== Equus caballus Uncharacterized protein (LOC100630020) ==

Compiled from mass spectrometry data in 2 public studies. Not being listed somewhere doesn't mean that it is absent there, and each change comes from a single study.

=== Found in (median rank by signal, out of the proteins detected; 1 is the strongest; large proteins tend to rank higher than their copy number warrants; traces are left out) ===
articular cartilage: no. 510 of 3000 (1 study)
deep digital flexor tendon: no. 1900 of 3900 (1 study)
superficial digital flexor tendon: no. 2400 of 4600 (1 study)
common digital extensor tendon: no. 2300 of 3800 (1 study)